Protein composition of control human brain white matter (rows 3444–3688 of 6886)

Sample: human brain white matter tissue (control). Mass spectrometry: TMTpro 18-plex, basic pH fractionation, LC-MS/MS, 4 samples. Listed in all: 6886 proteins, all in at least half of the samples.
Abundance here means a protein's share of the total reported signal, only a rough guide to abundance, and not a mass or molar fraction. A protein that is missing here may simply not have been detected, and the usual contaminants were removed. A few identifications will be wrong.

Gene	Protein	Amount (ppm)
EARS2	Nondiscriminating glutamyl-tRNA synthetase EARS2, mitochondrial	44
ARNT2	Aryl hydrocarbon receptor nuclear translocator 2	44
MRPL19	Large ribosomal subunit protein bL19m	44
SLC17A6	Vesicular glutamate transporter 2	44
PIKFYVE	1-phosphatidylinositol 3-phosphate 5-kinase	44
EMILIN1	EMILIN-1	44
BMP2K	BMP-2-inducible protein kinase	44
DGKI	Diacylglycerol kinase	44
CCP110	Centriolar coiled-coil protein of 110 kDa	44
RPS20	Small ribosomal subunit protein uS10	44
GALNT2	Polypeptide N-acetylgalactosaminyltransferase 2	44
CASTOR2	Cytosolic arginine sensor for mTORC1 subunit 2	44
MLYCD	Malonyl-CoA decarboxylase, mitochondrial	44
CA8	Carbonic anhydrase-related protein	44
COL3A1	Collagen alpha-1(III) chain	44
LAMA1	Laminin subunit alpha-1	44
HNRNPLL	Heterogeneous nuclear ribonucleoprotein L-like	44
RPS6KA1	Ribosomal protein S6 kinase alpha-1	44
CPT1C	Palmitoyl thioesterase CPT1C	44
MAP4K3	Mitogen-activated protein kinase kinase kinase kinase 3	44
CCAR1	Cell division cycle and apoptosis regulator protein 1	44
MRPL37	Large ribosomal subunit protein mL37	44
ZC3HAV1	Zinc finger CCCH-type antiviral protein 1	44
H2AC21	Histone H2A type 2-B	44
NAA10	N-alpha-acetyltransferase 10	44
VPS26C	Vacuolar protein sorting-associated protein 26C	44
STAU2	Double-stranded RNA-binding protein Staufen homolog 2	44
AKAP5	A-kinase anchor protein 5	44
RPL26	Large ribosomal subunit protein uL24	44
FOXRED1	FAD-dependent oxidoreductase domain-containing protein 1	44
STAT5B	Signal transducer and activator of transcription 5B	44
SQOR	Sulfide:quinone oxidoreductase, mitochondrial	44
HTRA2	Serine protease HTRA2, mitochondrial	44
EPN2	Epsin-2	44
ABCD2	ATP-binding cassette sub-family D member 2	44
EML6	Echinoderm microtubule-associated protein-like 6	44
PHF5A	PHD finger-like domain-containing protein 5A	44
FLRT2	Leucine-rich repeat transmembrane protein FLRT2	44
SNF8	Vacuolar-sorting protein SNF8	44
NRP1	Neuropilin	44
MCAT	Malonyl-CoA-acyl carrier protein transacylase, mitochondrial	44
RANBP9	Ran-binding protein 9	44
SPATS2L	SPATS2-like protein	43
CNNM3	Metal transporter CNNM3	43
EPB42	Protein 4.2	43
TERF2IP	Telomeric repeat-binding factor 2-interacting protein 1	43
RHOT2	Mitochondrial Rho GTPase 2	43
TENM4	Teneurin-4	43
SYAP1	Synapse-associated protein 1	43
TNS3	Tensin-3	43
TTC39C	Tetratricopeptide repeat protein 39C	43
DENND10	DENN domain-containing protein 10	43
TSTD1	Thiosulfate:glutathione sulfurtransferase	43
ACTBL2	Beta-actin-like protein 2	43
DPP9	Dipeptidyl peptidase 9	43
H0YHG0	DnaJ homolog subfamily C member 14	43
ARMCX3	Armadillo repeat-containing X-linked protein 3	43
PECAM1	Platelet endothelial cell adhesion molecule	43
CHMP1B	Charged multivesicular body protein 1b	43
PTMA	Prothymosin alpha	43
MAST3	Microtubule-associated serine/threonine-protein kinase 3	43
PLXND1	Plexin-D1	43
BCAT2	Branched-chain-amino-acid aminotransferase	43
CSPG5	Chondroitin sulfate proteoglycan 5	43
TECPR1	Tectonin beta-propeller repeat-containing protein 1	43
RTN4R	Reticulon-4 receptor	43
USP32	Ubiquitin carboxyl-terminal hydrolase 32	43
ARHGEF10	Rho guanine nucleotide exchange factor 10	43
ADIRF	Adipogenesis regulatory factor	43
PPP2R5A	Serine/threonine-protein phosphatase 2A 56 kDa regulatory subunit alpha isoform	43
MRPS34	28S ribosomal protein S34, mitochondrial	43
COMMD9	COMM domain-containing protein 9	43
ARL1	ADP-ribosylation factor-like protein 1	43
PGS1	CDP-diacylglycerol--glycerol-3-phosphate 3-phosphatidyltransferase, mitochondrial	43
SEC11C	Signal peptidase complex catalytic subunit SEC11	43
HEATR5A	HEAT repeat-containing protein 5A	43
GALNS	N-acetylgalactosamine-6-sulfatase	43
TAPBP	Tapasin	43
IFIT2	Interferon-induced protein with tetratricopeptide repeats 2	43
MTX1	Metaxin-1	43
SEC23B	Protein transport protein Sec23B	43
PLCD3	1-phosphatidylinositol 4,5-bisphosphate phosphodiesterase delta-3	43
DAPK1	Death-associated protein kinase 1	43
PTRHD1	Putative peptidyl-tRNA hydrolase PTRHD1	43
MRPS5	Small ribosomal subunit protein uS5m	42
AKAP10	A-kinase anchor protein 10, mitochondrial	42
COPS7B	COP9 signalosome complex subunit 7b	42
DTYMK	Thymidylate kinase	42
MTMR7	Phosphatidylinositol-3-phosphate phosphatase MTMR7	42
CUTC	Copper homeostasis protein cutC homolog	42
PBDC1	Protein PBDC1	42
AZGP1	Zinc-alpha-2-glycoprotein	42
MAPK9	Mitogen-activated protein kinase 9	42
COX6A1	Cytochrome c oxidase subunit 6A1, mitochondrial	42
NUAK1	NUAK family SNF1-like kinase 1	42
FBLN1	Fibulin-1	42
ARAP2	Arf-GAP with Rho-GAP domain, ANK repeat and PH domain-containing protein 2	42
SERBP1	SERPINE1 mRNA-binding protein 1	42
TPMT	Thiopurine S-methyltransferase	42
TBCC	Tubulin-specific chaperone C	42
MAGED2	Melanoma-associated antigen D2	42
MIGA1	Mitoguardin 1	42
MFSD4A	Major facilitator superfamily domain-containing protein 4A	42
KCNJ10	ATP-sensitive inward rectifier potassium channel 10	42
PRPS2	Ribose-phosphate pyrophosphokinase 2	42
MRI1	Methylthioribose-1-phosphate isomerase	42
PPP1CA	Serine/threonine-protein phosphatase PP1-alpha catalytic subunit	42
PEDS1-UBE2V1	HCG2044781	42
RETREG2	Reticulophagy regulator 2	42
SLC4A8	Electroneutral sodium bicarbonate exchanger 1	42
NLGN3	Neuroligin-3	42
PHLPP1	PH domain leucine-rich repeat-containing protein phosphatase 1	42
UBE2Q1	Ubiquitin-conjugating enzyme E2 Q1	42
MRPS7	Small ribosomal subunit protein uS7m	42
RPL34	Large ribosomal subunit protein eL34	42
ZNFX1	NFX1-type zinc finger-containing protein 1	42
TNK2	Non-specific protein-tyrosine kinase	42
ARHGAP17	Rho GTPase-activating protein 17	42
NAA50	N-alpha-acetyltransferase 50	42
TOMM5	Mitochondrial import receptor subunit TOM5 homolog	42
HDAC6	Protein deacetylase HDAC6	42
RIN1	Ras and Rab interactor 1	42
DAP3	Small ribosomal subunit protein mS29	42
SRPRB	Signal recognition particle receptor subunit beta	42
FUNDC2	FUN14 domain-containing protein 2	42
UBE2R2	Ubiquitin-conjugating enzyme E2 R2	42
SVOP	Synaptic vesicle 2-related protein	42
LRRTM4	LRRTM4 protein	42
NDUFC1	NADH dehydrogenase [ubiquinone] 1 subunit C1, mitochondrial	42
MRPS27	Small ribosomal subunit protein mS27	42
EML3	Echinoderm microtubule-associated protein-like 3	42
F8A1	40-kDa huntingtin-associated protein	42
SERPINH1	Serpin H1	42
POLR2A	DNA-directed RNA polymerase II subunit RPB1	42
COPS7A	COP9 signalosome complex subunit 7a	42
SCO1	Protein SCO1 homolog, mitochondrial	41
TMX1	Thioredoxin-related transmembrane protein 1	41
SRRM1	Serine/arginine repetitive matrix protein 1	41
CLCC1	Chloride channel CLIC-like protein 1	41
EMC8	ER membrane protein complex subunit 8	41
DKK3	Dickkopf-related protein 3	41
FAIM2	Protein lifeguard 2	41
MRPL15	Large ribosomal subunit protein uL15m	41
ATRN	Attractin	41
HDGFL3	Hepatoma-derived growth factor-related protein 3	41
PDIA2	Protein disulfide-isomerase A2	41
PLEKHG3	Pleckstrin homology domain-containing family G member 3	41
APOL2	Apolipoprotein L2	41
STARD7	StAR-related lipid transfer protein 7, mitochondrial	41
ABCC8	ATP-binding cassette sub-family C member 8	41
LRRC8D	Volume-regulated anion channel subunit LRRC8D	41
FERMT3	Fermitin family homolog 3	41
PTGFRN	Prostaglandin F2 receptor negative regulator	41
ADGRB1	Adhesion G protein-coupled receptor B1	41
SMYD3	Histone-lysine N-methyltransferase SMYD3	41
PLCH1	Phosphoinositide phospholipase C	41
MRPS6	Small ribosomal subunit protein bS6m	41
WDTC1	WD and tetratricopeptide repeats protein 1	41
BMPR2	Bone morphogenetic protein receptor type-2	41
SPIRE1	Protein spire homolog 1	41
TPCN1	Two pore calcium channel protein 1	41
SLMAP	Sarcolemmal membrane-associated protein	41
FKBP2	Peptidyl-prolyl cis-trans isomerase FKBP2	41
MICALL1	MICAL-like protein 1	41
LYNX1	Ly-6/neurotoxin-like protein 1	41
MLST8	Target of rapamycin complex subunit LST8	41
WASHC3	Coiled-coil domain-containing protein 53	41
XRN1	5'-3' exoribonuclease 1	41
GID8	Glucose-induced degradation protein 8 homolog	41
DYRK1A	Dual-specificity kinase	40
PFDN1	Prefoldin subunit 1	40
TCP11L1	T-complex protein 11-like protein 1	40
RAD21	Double-strand-break repair protein rad21 homolog	40
YIPF5	Protein YIPF5	40
STX6	Syntaxin-6	40
LRRC14	Leucine-rich repeat-containing protein 14	40
POLR2M	DNA-directed RNA polymerase II subunit GRINL1A, isoforms 4/5	40
UMPS	Uridine 5'-monophosphate synthase	40
MRPS17	28S ribosomal protein S17, mitochondrial	40
PCDH10	Protocadherin-10	40
TTYH2	Protein tweety homolog	40
SRPRA	Signal recognition particle receptor subunit alpha	40
B4GAT1	Beta-1,4-glucuronyltransferase 1	40
DPM1	Dolichol-phosphate mannosyltransferase subunit 1	40
KGD4	Alpha-ketoglutarate dehydrogenase component 4	40
NUDT19	Acyl-coenzyme A diphosphatase NUDT19	40
MKKS	Alternative protein MKKS	40
SLC25A18	Mitochondrial glutamate carrier 2	40
FBXW11	F-box/WD repeat-containing protein 11	40
PRMT8	Protein arginine N-methyltransferase 8	40
SPHK2	Sphingosine kinase 2	40
STAMBPL1	AMSH-like protease	40
ABHD11	sn-1-specific diacylglycerol lipase ABHD11	40
TBRG4	FAST kinase domain-containing protein 4	40
IKBKG	NF-kappa-B essential modulator	40
RABGGTB	Geranylgeranyl transferase type-2 subunit beta	40
SZT2	KICSTOR complex protein SZT2	40
COA3	Cytochrome c oxidase assembly factor 3 homolog, mitochondrial	40
LYZ	1,4-beta-N-acetylmuramidase C	40
ZW10	Centromere/kinetochore protein zw10 homolog	40
APOH	Beta-2-glycoprotein 1	40
PRRC2A	Protein PRRC2A	40
TMEM222	Transmembrane protein 222	40
MRTFB	Myocardin-related transcription factor B	40
PRKAG2	5'-AMP-activated protein kinase subunit gamma-2	40
ATXN2	Ataxin-2	40
RAPGEF1	Rap guanine nucleotide exchange factor 1	40
CHMP2A	Charged multivesicular body protein 2a	40
STAU1	Double-stranded RNA-binding protein Staufen homolog 1	40
GRAMD4	GRAM domain-containing protein 4	40
C1QC	Complement C1q subcomponent subunit C	39
UVRAG	UV radiation resistance-associated gene protein	39
SPAST	Spastin	39
ASCC3	Activating signal cointegrator 1 complex subunit 3	39
RABL3	Rab-like protein 3	39
RPA3	Replication protein A 14 kDa subunit	39
COQ3	Ubiquinone biosynthesis O-methyltransferase, mitochondrial	39
CNPY3	Protein canopy homolog 3	39
LRP1B	Low-density lipoprotein receptor-related protein 1B	39
LSM6	U6 snRNA-associated Sm-like protein LSm6	39
Mgu	Uroporphyrinogen-III synthase	39
NACA	Nascent polypeptide-associated complex subunit alpha, muscle-specific form	39
FABP1	Fatty acid-binding protein, liver	39
PPIH	Peptidyl-prolyl cis-trans isomerase	39
TRIM33	E3 ubiquitin-protein ligase TRIM33	39
AARS2	Alanine--tRNA ligase, mitochondrial	39
ACYP1	Acylphosphatase	39
TBC1D13	TBC1 domain family member 13	39
EPB41L5	Band 4.1-like protein 5	39
ADGRB3	Adhesion G protein-coupled receptor B3	39
ALG1	Chitobiosyldiphosphodolichol beta-mannosyltransferase	39
MESD	LRP chaperone MESD	39
ALDH16A1	Aldehyde dehydrogenase family 16 member A1	39
ISCA1	Iron-sulfur cluster assembly 1 homolog, mitochondrial	39
CLVS1	Clavesin-1	39
YARS2	Tyrosine--tRNA ligase, mitochondrial	39
PDE6D	Retinal rod rhodopsin-sensitive cGMP 3',5'-cyclic phosphodiesterase subunit delta	39
CSNK1E	Casein kinase I isoform epsilon	39
MRPS31	Small ribosomal subunit protein mS31	39
SNX32	Sorting nexin-32	39
EVI5L	EVI5-like protein	39
DYSF	Dysferlin	39
SUN1	SUN domain-containing protein 1	39
TCEAL3	Transcription elongation factor A protein-like 3	39
OPA3	Optic atrophy 3 protein	39